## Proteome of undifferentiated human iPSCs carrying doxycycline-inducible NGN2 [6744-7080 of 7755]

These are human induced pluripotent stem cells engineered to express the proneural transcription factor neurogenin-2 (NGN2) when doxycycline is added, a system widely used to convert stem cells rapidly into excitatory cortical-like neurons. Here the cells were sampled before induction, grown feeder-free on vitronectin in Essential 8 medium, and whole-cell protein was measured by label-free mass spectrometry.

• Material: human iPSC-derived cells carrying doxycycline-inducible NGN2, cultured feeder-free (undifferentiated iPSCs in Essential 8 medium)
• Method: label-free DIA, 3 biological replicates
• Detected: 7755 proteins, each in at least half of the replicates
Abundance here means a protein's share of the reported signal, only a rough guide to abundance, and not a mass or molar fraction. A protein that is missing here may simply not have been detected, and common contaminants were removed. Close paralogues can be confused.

• ZCRB1 (Zinc finger CCHC-type and RNA-binding motif-containing protein 1)	3.3 ppm
• BIRC2 (Baculoviral IAP repeat-containing protein 2)	3.3 ppm
• COQ10A (Coenzyme Q-binding protein COQ10 homolog A, mitochondrial)	3.3 ppm
• FZD5 (Frizzled-5)	3.3 ppm
• TMT1B (Thiol S-methyltransferase TMT1B)	3.3 ppm
• MOB3A (MOB kinase activator 3A)	3.3 ppm
• CRISPLD1 (Cysteine-rich secretory protein LCCL domain-containing 1)	3.3 ppm
• CENPP (Centromere protein P)	3.3 ppm
• HOMER3 (Homer protein homolog 3)	3.3 ppm
• PRPF40B (Pre-mRNA-processing factor 40 homolog B)	3.3 ppm
• ARL13B (ADP-ribosylation factor-like protein 13B)	3.3 ppm
• FER (Tyrosine-protein kinase Fer)	3.3 ppm
• JRK (Jerky protein homolog)	3.2 ppm
• TXNDC16 (Thioredoxin domain-containing protein 16)	3.2 ppm
• TCF4 (Transcription factor 4)	3.2 ppm
• RNF41 (E3 ubiquitin-protein ligase NRDP1)	3.2 ppm
• RNF10 (E3 ubiquitin-protein ligase RNF10)	3.2 ppm
• GNPDA2 (Glucosamine-6-phosphate deaminase 2)	3.2 ppm
• CDCA3 (Cell division cycle-associated protein 3)	3.2 ppm
• IFT80 (Intraflagellar transport protein 80 homolog)	3.2 ppm
• CDC42EP3 (Cdc42 effector protein 3)	3.2 ppm
• FEZ2 (Fasciculation and elongation protein zeta-2)	3.2 ppm
• TBC1D1 (TBC1 domain family member 1)	3.2 ppm
• BRIP1 (Fanconi anemia group J protein)	3.2 ppm
• SP4 (Transcription factor Sp4)	3.2 ppm
• EPG5 (Ectopic P granules protein 5 homolog)	3.2 ppm
• GPD1L (Glycerol-3-phosphate dehydrogenase 1-like protein)	3.2 ppm
• TNRC18 (Trinucleotide repeat-containing gene 18 protein)	3.2 ppm
• TIMP1 (Metalloproteinase inhibitor 1)	3.2 ppm
• DNPH1 (5-hydroxymethyl-dUMP N-hydrolase)	3.2 ppm
• GDAP2 (Ganglioside-induced differentiation-associated protein 2)	3.2 ppm
• CSPG4 (Chondroitin sulfate proteoglycan 4)	3.2 ppm
• PACS2 (Phosphofurin acidic cluster sorting protein 2)	3.2 ppm
• PAXX (Protein PAXX)	3.2 ppm
• HAUS7 (HAUS augmin-like complex subunit 7)	3.2 ppm
• PTS (6-pyruvoyl tetrahydrobiopterin synthase)	3.2 ppm
• SH3BP5L (SH3 domain-binding protein 5-like)	3.2 ppm
• PIGQ (Phosphatidylinositol N-acetylglucosaminyltransferase subunit Q)	3.2 ppm
• STRADA (STE20-related kinase adapter protein alpha)	3.2 ppm
• SCNM1 (Sodium channel modifier 1)	3.2 ppm
• PDE3B (cGMP-inhibited 3',5'-cyclic phosphodiesterase 3B)	3.2 ppm
• GATAD1 (GATA zinc finger domain-containing protein 1)	3.2 ppm
• ANKRD50 (Ankyrin repeat domain-containing protein 50)	3.2 ppm
• TEAD2 (Transcriptional enhancer factor TEF-4)	3.2 ppm
• COL1A2 (Collagen alpha-2(I) chain)	3.2 ppm
• AMBRA1 (Activating molecule in BECN1-regulated autophagy protein 1)	3.2 ppm
• ETV3 (ETS translocation variant 3)	3.2 ppm
• SNAPC1 (snRNA-activating protein complex subunit 1)	3.2 ppm
• SH2D4A (SH2 domain-containing protein 4A)	3.1 ppm
• KRIT1 (Krev interaction trapped protein 1)	3.1 ppm
• NMNAT1 (Nicotinamide/nicotinic acid mononucleotide adenylyltransferase 1)	3.1 ppm
• C9orf85 (Uncharacterized protein C9orf85)	3.1 ppm
• ING3 (Inhibitor of growth protein 3)	3.1 ppm
• ICE2 (Little elongation complex subunit 2)	3.1 ppm
• POLR2M (DNA-directed RNA polymerase II subunit GRINL1A)	3.1 ppm
• WDR35 (WD repeat-containing protein 35)	3.1 ppm
• SENP2 (Sentrin-specific protease 2)	3.1 ppm
• SLC9A8 (Sodium/hydrogen exchanger 8)	3.1 ppm
• RET (Proto-oncogene tyrosine-protein kinase receptor Ret)	3.1 ppm
• ANKRD13A (Ankyrin repeat domain-containing protein 13A)	3.1 ppm
• RNFT2 (E3 ubiquitin-protein ligase RNFT2)	3.1 ppm
• TENM4 (Teneurin-4)	3.1 ppm
• MVB12B (Multivesicular body subunit 12B)	3.1 ppm
• NXT1 (NTF2-related export protein 1)	3.1 ppm
• SIPA1L3 (Signal-induced proliferation-associated 1-like protein 3)	3.1 ppm
• KIF18A (Kinesin-like protein KIF18A)	3.1 ppm
• DNAAF2 (Protein kintoun)	3.1 ppm
• SLC43A2 (Large neutral amino acids transporter small subunit 4)	3.1 ppm
• MANEA (Glycoprotein endo-alpha-1,2-mannosidase)	3.1 ppm
• GDAP1L1 (Ganglioside-induced differentiation-associated protein 1-like 1)	3.1 ppm
• PHF20 (PHD finger protein 20)	3.1 ppm
• EZH1 (Histone-lysine N-methyltransferase EZH1)	3.1 ppm
• KBTBD8 (Kelch repeat and BTB domain-containing protein 8)	3.1 ppm
• HS6ST1 (Heparan-sulfate 6-O-sulfotransferase 1)	3.1 ppm
• ARHGEF39 (Rho guanine nucleotide exchange factor 39)	3.1 ppm
• DEF6 (Differentially expressed in FDCP 6 homolog)	3.1 ppm
• TIGAR (Fructose-2,6-bisphosphatase TIGAR)	3.1 ppm
• ASAP3 (Arf-GAP with SH3 domain, ANK repeat and PH domain-containing protein 3)	3.1 ppm
• GALNT12 (Polypeptide N-acetylgalactosaminyltransferase 12)	3.1 ppm
• PACSIN1 (Protein kinase C and casein kinase substrate in neurons protein 1)	3.1 ppm
• RMDN2 (Regulator of microtubule dynamics protein 2)	3.1 ppm
• BCLAF3 (BCLAF1 and THRAP3 family member 3)	3 ppm
• RAB3IP (Rab-3A-interacting protein)	3 ppm
• SARAF (Store-operated calcium entry-associated regulatory factor)	3 ppm
• KIF26A (Kinesin-like protein KIF26A)	3 ppm
• VWA1 (von Willebrand factor A domain-containing protein 1)	3 ppm
• NSUN3 (tRNA (cytosine(34)-C(5))-methyltransferase, mitochondrial)	3 ppm
• ANKRD54 (Ankyrin repeat domain-containing protein 54)	3 ppm
• PNMA1 (Paraneoplastic antigen Ma1)	3 ppm
• INPP5B (Type II inositol 1,4,5-trisphosphate 5-phosphatase)	3 ppm
• FIGN (Fidgetin)	3 ppm
• C12orf57 (Protein C10)	3 ppm
• RNF13 (E3 ubiquitin-protein ligase RNF13)	3 ppm
• NELL2 (Protein kinase C-binding protein NELL2)	3 ppm
• ULK1 (Serine/threonine-protein kinase ULK1)	3 ppm
• STK25 (Serine/threonine-protein kinase 25)	3 ppm
• CAMK1D (Calcium/calmodulin-dependent protein kinase type 1D)	3 ppm
• RCN3 (Reticulocalbin-3)	3 ppm
• PHETA1 (Sesquipedalian-1)	3 ppm
• BOK (Bcl-2-related ovarian killer protein)	3 ppm
• ZNF330 (Zinc finger protein 330)	3 ppm
• ELP5 (Elongator complex protein 5)	3 ppm
• RNF149 (E3 ubiquitin-protein ligase RNF149)	3 ppm
• PRDM14 (PR domain zinc finger protein 14)	3 ppm
• CCNC (Cyclin-C)	3 ppm
• CFAP418 (Cilia- and flagella-associated protein 418)	3 ppm
• CHAC2 (Glutathione-specific gamma-glutamylcyclotransferase 2)	3 ppm
• IL17RA (Interleukin-17 receptor A)	3 ppm
• RIPK4 (Receptor-interacting serine/threonine-protein kinase 4)	3 ppm
• SGPP1 (Sphingosine-1-phosphate phosphatase 1)	3 ppm
• IFRD1 (Interferon-related developmental regulator 1)	3 ppm
• USP44 (Ubiquitin carboxyl-terminal hydrolase 44)	3 ppm
• CASP8 (Caspase-8)	2.9 ppm
• MEF2D (Myocyte-specific enhancer factor 2D)	2.9 ppm
• ARHGAP10 (Rho GTPase-activating protein 10)	2.9 ppm
• VPS54 (Vacuolar protein sorting-associated protein 54)	2.9 ppm
• FBN3 (Fibrillin-3)	2.9 ppm
• RECQL4 (ATP-dependent DNA helicase Q4)	2.9 ppm
• SERAC1 (Protein SERAC1)	2.9 ppm
• POLR1H (DNA-directed RNA polymerase I subunit RPA12)	2.9 ppm
• COL4A1 (Collagen alpha-1(IV) chain)	2.9 ppm
• RGP1 (RAB6A-GEF complex partner protein 2)	2.9 ppm
• ITSN2 (Intersectin-2)	2.9 ppm
• RAB20 (Ras-related protein Rab-20)	2.9 ppm
• FGD6 (FYVE, RhoGEF and PH domain-containing protein 6)	2.9 ppm
• HELZ2 (3'-5' exoribonuclease HELZ2)	2.9 ppm
• RTKN2 (Rhotekin-2)	2.9 ppm
• NEK1 (Serine/threonine-protein kinase Nek1)	2.9 ppm
• PUSL1 (tRNA pseudouridine synthase-like 1)	2.9 ppm
• RAD51C (DNA repair protein RAD51 homolog 3)	2.9 ppm
• CASD1 (N-acetylneuraminate (7)9-O-acetyltransferase)	2.9 ppm
• RIMS2 (Regulating synaptic membrane exocytosis protein 2)	2.9 ppm
• FBXO5 (F-box only protein 5)	2.9 ppm
• TNRC6A (Trinucleotide repeat-containing gene 6A protein)	2.9 ppm
• RARA (Retinoic acid receptor alpha)	2.9 ppm
• TBCEL (Tubulin-specific chaperone cofactor E-like protein)	2.9 ppm
• GNPTG (N-acetylglucosamine-1-phosphotransferase subunit gamma)	2.9 ppm
• DIRAS1 (GTP-binding protein Di-Ras1)	2.9 ppm
• GID4 (Glucose-induced degradation protein 4 homolog)	2.9 ppm
• FURIN (Furin)	2.9 ppm
• R3HDM1 (R3H domain-containing protein 1)	2.9 ppm
• PHC2 (Polyhomeotic-like protein 2)	2.9 ppm
• LRRC28 (Leucine-rich repeat-containing protein 28)	2.9 ppm
• RNF121 (E3 ubiquitin ligase RNF121)	2.9 ppm
• EXO1 (Exonuclease 1)	2.9 ppm
• STXBP5 (Syntaxin-binding protein 5)	2.9 ppm
• ZFHX2 (Zinc finger homeobox protein 2)	2.9 ppm
• THEMIS2 (Protein THEMIS2)	2.9 ppm
• KCTD3 (BTB/POZ domain-containing protein KCTD3)	2.9 ppm
• ASTN1 (Astrotactin-1)	2.9 ppm
• LYSMD1 (LysM and putative peptidoglycan-binding domain-containing protein 1)	2.9 ppm
• TMEM65 (Transmembrane protein 65)	2.9 ppm
• IRAK1 (Interleukin-1 receptor-associated kinase 1)	2.9 ppm
• FCSK (L-fucose kinase)	2.9 ppm
• GTF2H1 (General transcription factor IIH subunit 1)	2.9 ppm
• HERC5 (E3 ISG15--protein ligase HERC5)	2.9 ppm
• NDEL1 (Nuclear distribution protein nudE-like 1)	2.9 ppm
• TMEM185B (Transmembrane protein 185B)	2.9 ppm
• IPMK (Inositol polyphosphate multikinase)	2.9 ppm
• GSTA4 (Glutathione S-transferase A4)	2.9 ppm
• RAB15 (Ras-related protein Rab-15)	2.9 ppm
• HROB (Homologous recombination OB-fold protein)	2.9 ppm
• SHQ1 (Protein SHQ1 homolog)	2.9 ppm
• ZDHHC5 (Palmitoyltransferase ZDHHC5)	2.9 ppm
• UBASH3B (Ubiquitin-associated and SH3 domain-containing protein B)	2.8 ppm
• SSH2 (Protein phosphatase Slingshot homolog 2)	2.8 ppm
• ZBTB17 (Zinc finger and BTB domain-containing protein 17)	2.8 ppm
• KHDRBS2 (KH domain-containing, RNA-binding, signal transduction-associated protein 2)	2.8 ppm
• PALM (Paralemmin-1)	2.8 ppm
• RCCD1 (RCC1 domain-containing protein 1)	2.8 ppm
• MKNK1 (MAP kinase-interacting serine/threonine-protein kinase 1)	2.8 ppm
• CADPS (Calcium-dependent secretion activator 1)	2.8 ppm
• ZIC3 (Zinc finger protein ZIC 3)	2.8 ppm
• SLC25A38 (Mitochondrial glycine transporter)	2.8 ppm
• ZNF689 (Zinc finger protein 689)	2.8 ppm
• LHPP (Phospholysine phosphohistidine inorganic pyrophosphate phosphatase)	2.8 ppm
• MED10 (Mediator of RNA polymerase II transcription subunit 10)	2.8 ppm
• RAD9A (Cell cycle checkpoint control protein RAD9A)	2.8 ppm
• GGNBP2 (Gametogenetin-binding protein 2)	2.8 ppm
• NATD1 (Protein NATD1)	2.8 ppm
• DCAF10 (DDB1- and CUL4-associated factor 10)	2.8 ppm
• DPP8 (Dipeptidyl peptidase 8)	2.8 ppm
• ATP6V0C (V-type proton ATPase 16 kDa proteolipid subunit c)	2.8 ppm
• CPEB2 (Cytoplasmic polyadenylation element-binding protein 2)	2.8 ppm
• ST8SIA3 (Alpha-N-acetylneuraminate alpha-2,8-sialyltransferase ST8SIA3)	2.8 ppm
• KANSL2 (KAT8 regulatory NSL complex subunit 2)	2.8 ppm
• SEMA3A (Semaphorin-3A)	2.8 ppm
• RHBDF2 (Inactive rhomboid protein 2)	2.8 ppm
• PPP1R1B (Protein phosphatase 1 regulatory subunit 1B)	2.8 ppm
• ASB1 (Ankyrin repeat and SOCS box protein 1)	2.8 ppm
• DKK3 (Dickkopf-related protein 3)	2.8 ppm
• FANCA (Fanconi anemia group A protein)	2.8 ppm
• CCDC138 (Coiled-coil domain-containing protein 138)	2.8 ppm
• B3GALT1 (Beta-1,3-galactosyltransferase 1)	2.8 ppm
• ACP6 (Lysophosphatidic acid phosphatase type 6)	2.8 ppm
• HEG1 (Protein HEG homolog 1)	2.8 ppm
• MYO5B (Unconventional myosin-Vb)	2.8 ppm
• DNAJC5 (DnaJ homolog subfamily C member 5)	2.8 ppm
• NPR2 (Atrial natriuretic peptide receptor 2)	2.8 ppm
• TRAF3IP1 (TRAF3-interacting protein 1)	2.8 ppm
• BICRA (BRD4-interacting chromatin-remodeling complex-associated protein)	2.7 ppm
• DAB2 (Disabled homolog 2)	2.7 ppm
• BCORL1 (BCL-6 corepressor-like protein 1)	2.7 ppm
• UBE3B (Ubiquitin-protein ligase E3B)	2.7 ppm
• TCIRG1 (V-type proton ATPase 116 kDa subunit a 3)	2.7 ppm
• MAOA (Amine oxidase [flavin-containing] A)	2.7 ppm
• IL1RAP (Interleukin-1 receptor accessory protein)	2.7 ppm
• PCTP (Phosphatidylcholine transfer protein)	2.7 ppm
• CYGB (Cytoglobin)	2.7 ppm
• MT-CO3 (Cytochrome c oxidase subunit 3)	2.7 ppm
• FIGNL1 (Fidgetin-like protein 1)	2.7 ppm
• DTNA (Dystrobrevin alpha)	2.7 ppm
• IFNGR1 (Interferon gamma receptor 1)	2.7 ppm
• TAF11 (Transcription initiation factor TFIID subunit 11)	2.7 ppm
• CCNY (Cyclin-Y)	2.7 ppm
• USP37 (Ubiquitin carboxyl-terminal hydrolase 37)	2.7 ppm
• WDR25 (WD repeat-containing protein 25)	2.7 ppm
• MAP3K1 (Mitogen-activated protein kinase kinase kinase 1)	2.7 ppm
• KIAA1191 (Putative monooxygenase p33MONOX)	2.7 ppm
• SHARPIN (Sharpin)	2.7 ppm
• ZNF16 (Zinc finger protein 16)	2.7 ppm
• TEC (Tyrosine-protein kinase Tec)	2.7 ppm
• KAT6A (Histone acetyltransferase KAT6A)	2.7 ppm
• ABHD5 (1-acylglycerol-3-phosphate O-acyltransferase ABHD5)	2.7 ppm
• CUL9 (Cullin-9)	2.7 ppm
• EFCAB14 (EF-hand calcium-binding domain-containing protein 14)	2.7 ppm
• DNAJC14 (DnaJ homolog subfamily C member 14)	2.7 ppm
• IFT88 (Intraflagellar transport protein 88 homolog)	2.7 ppm
• PROSER2 (Proline and serine-rich protein 2)	2.7 ppm
• CCND2 (G1/S-specific cyclin-D2)	2.7 ppm
• PIEZO1 (Piezo-type mechanosensitive ion channel component 1)	2.7 ppm
• RIC1 (Guanine nucleotide exchange factor subunit RIC1)	2.7 ppm
• MFHAS1 (Malignant fibrous histiocytoma-amplified sequence 1)	2.7 ppm
• EFNA5 (Ephrin-A5)	2.7 ppm
• RMI1 (RecQ-mediated genome instability protein 1)	2.6 ppm
• HYI (Putative hydroxypyruvate isomerase)	2.6 ppm
• TOMM40L (Mitochondrial import receptor subunit TOM40B)	2.6 ppm
• BRF1 (Transcription factor IIIB 90 kDa subunit)	2.6 ppm
• OTUD7B (OTU domain-containing protein 7B)	2.6 ppm
• FAM111A (Serine protease FAM111A)	2.6 ppm
• ARNT (Aryl hydrocarbon receptor nuclear translocator)	2.6 ppm
• TUBGCP6 (Gamma-tubulin complex component 6)	2.6 ppm
• UNC93B1 (Protein unc-93 homolog B1)	2.6 ppm
• PFKFB4 (6-phosphofructo-2-kinase/fructose-2,6-bisphosphatase 4)	2.6 ppm
• TRPC4AP (Short transient receptor potential channel 4-associated protein)	2.6 ppm
• CASKIN2 (Caskin-2)	2.6 ppm
• SLC1A3 (Excitatory amino acid transporter 1)	2.6 ppm
• ZNF385A (Zinc finger protein 385A)	2.6 ppm
• BEND4 (BEN domain-containing protein 4)	2.6 ppm
• JADE3 (Protein Jade-3)	2.6 ppm
• ALDH1A1 (Aldehyde dehydrogenase 1A1)	2.6 ppm
• PTEN (Phosphatidylinositol 3,4,5-trisphosphate 3-phosphatase and dual-specificity protein phosphatase PTEN)	2.6 ppm
• OGFOD2 (2-oxoglutarate and iron-dependent oxygenase domain-containing protein 2)	2.6 ppm
• SLC35E2B (Solute carrier family 35 member E2B)	2.6 ppm
• CRCP (DNA-directed RNA polymerase III subunit RPC9)	2.6 ppm
• ABTB3 (Ankyrin repeat- and BTB/POZ domain-containing protein 3)	2.6 ppm
• ANKRD11 (Ankyrin repeat domain-containing protein 11)	2.6 ppm
• POLL (DNA polymerase lambda)	2.6 ppm
• VAT1L (Synaptic vesicle membrane protein VAT-1 homolog-like)	2.6 ppm
• COQ3 (Ubiquinone biosynthesis O-methyltransferase, mitochondrial)	2.6 ppm
• GNG7 (Guanine nucleotide-binding protein G(I)/G(S)/G(O) subunit gamma-7)	2.6 ppm
• KLHL3 (Kelch-like protein 3)	2.6 ppm
• MPP1 (55 kDa erythrocyte membrane protein)	2.6 ppm
• SYN1 (Synapsin-1)	2.6 ppm
• NOTCH2 (Neurogenic locus notch homolog protein 2)	2.6 ppm
• MGAT4B (Alpha-1,3-mannosyl-glycoprotein 4-beta-N-acetylglucosaminyltransferase B)	2.6 ppm
• CIR1 (Corepressor interacting with RBPJ 1)	2.6 ppm
• MTNAP1 (Mitochondrial nucleoid-associated protein 1)	2.5 ppm
• DTX3 (Probable E3 ubiquitin-protein ligase DTX3)	2.5 ppm
• P2RX4 (P2X purinoceptor 4)	2.5 ppm
• SMYD2 (N-lysine methyltransferase SMYD2)	2.5 ppm
• RFXAP (Regulatory factor X-associated protein)	2.5 ppm
• GLI2 (Zinc finger protein GLI2)	2.5 ppm
• ENTPD6 (Ectonucleoside triphosphate diphosphohydrolase 6)	2.5 ppm
• TTLL4 (Tubulin monoglutamylase TTLL4)	2.5 ppm
• ATL1 (Atlastin-1)	2.5 ppm
• ICA1 (Islet cell autoantigen 1)	2.5 ppm
• KCNN2 (Small conductance calcium-activated potassium channel protein 2)	2.5 ppm
• GPATCH2 (G patch domain-containing protein 2)	2.5 ppm
• PRKCQ (Protein kinase C theta type)	2.5 ppm
• AMACR (Alpha-methylacyl-CoA racemase)	2.5 ppm
• LMTK2 (Serine/threonine-protein kinase LMTK2)	2.5 ppm
• FBXO42 (F-box only protein 42)	2.5 ppm
• MUS81 (Structure-specific endonuclease subunit MUS81)	2.5 ppm
• PIK3CA (Phosphatidylinositol 4,5-bisphosphate 3-kinase catalytic subunit alpha isoform)	2.5 ppm
• SGCE (Epsilon-sarcoglycan)	2.5 ppm
• ZRSR2P1 (U2 small nuclear ribonucleoprotein auxiliary factor 35 kDa subunit-related protein 1)	2.5 ppm
• JMY (Junction-mediating and -regulatory protein)	2.5 ppm
• ABHD3 (Phospholipase ABHD3)	2.5 ppm
• SLC6A9 (Sodium- and chloride-dependent glycine transporter 1)	2.5 ppm
• PDCD7 (Programmed cell death protein 7)	2.5 ppm
• SPHK2 (Sphingosine kinase 2)	2.5 ppm
• EME1 (Structure-specific endonuclease subunit EME1)	2.5 ppm
• ZFX (Zinc finger X-chromosomal protein)	2.5 ppm
• FAIM (Fas apoptotic inhibitory molecule 1)	2.5 ppm
• LTBP1 (Latent-transforming growth factor beta-binding protein 1)	2.5 ppm
• KCTD6 (BTB/POZ domain-containing protein KCTD6)	2.5 ppm
• PABIR1 (PPP2R1A-PPP2R2A-interacting phosphatase regulator 1)	2.5 ppm
• ATXN1L (Ataxin-1-like)	2.5 ppm
• TBC1D2B (TBC1 domain family member 2B)	2.5 ppm
• HYAL2 (Hyaluronidase-2)	2.5 ppm
• TEX2 (Testis-expressed protein 2)	2.5 ppm
• RCOR3 (REST corepressor 3)	2.5 ppm
• CDKN2A (Cyclin-dependent kinase inhibitor 2A)	2.5 ppm
• NPAT (Protein NPAT)	2.5 ppm
• SLC39A6 (Zinc transporter ZIP6)	2.5 ppm
• WASF3 (Actin-binding protein WASF3)	2.5 ppm
• PWWP3A (PWWP domain-containing DNA repair factor 3A)	2.5 ppm
• DMXL2 (DmX-like protein 2)	2.5 ppm
• PTP4A3 (Protein tyrosine phosphatase type IVA 3)	2.5 ppm
• GFOD2 (Glucose-fructose oxidoreductase domain-containing protein 2)	2.5 ppm
• SH2B1 (SH2B adapter protein 1)	2.4 ppm
• KLHL20 (Kelch-like protein 20)	2.4 ppm
• RASSF3 (Ras association domain-containing protein 3)	2.4 ppm
• CADM4 (Cell adhesion molecule 4)	2.4 ppm
• RNF4 (E3 ubiquitin-protein ligase RNF4)	2.4 ppm
• SCAPER (S phase cyclin A-associated protein in the endoplasmic reticulum)	2.4 ppm
• STBD1 (Starch-binding domain-containing protein 1)	2.4 ppm
• TNKS (Poly [ADP-ribose] polymerase tankyrase-1)	2.4 ppm
• FZD3 (Frizzled-3)	2.4 ppm
• FYN (Tyrosine-protein kinase Fyn)	2.4 ppm
• LATS1 (Serine/threonine-protein kinase LATS1)	2.4 ppm
• BRINP1 (BMP/retinoic acid-inducible neural-specific protein 1)	2.4 ppm
• ZNF141 (Zinc finger protein 141)	2.4 ppm
• GALNT10 (Polypeptide N-acetylgalactosaminyltransferase 10)	2.4 ppm
• GALNT3 (Polypeptide N-acetylgalactosaminyltransferase 3)	2.4 ppm
• R3HCC1L (Coiled-coil domain-containing protein R3HCC1L)	2.4 ppm
• KATNBL1 (KATNB1-like protein 1)	2.4 ppm
• ZSCAN21 (Zinc finger and SCAN domain-containing protein 21)	2.4 ppm
• PRKAB2 (5'-AMP-activated protein kinase subunit beta-2)	2.4 ppm
• WNT5B (Protein Wnt-5b)	2.4 ppm
• SPOP (Speckle-type POZ protein)	2.4 ppm
• ASNSD1 (Asparagine synthetase domain-containing protein 1)	2.4 ppm
• TFE3 (Transcription factor E3)	2.4 ppm
• TTC7A (Tetratricopeptide repeat protein 7A)	2.4 ppm
• AADAT (Kynurenine/alpha-aminoadipate aminotransferase, mitochondrial)	2.4 ppm
• BLTP1 (Bridge-like lipid transfer protein family member 1)	2.4 ppm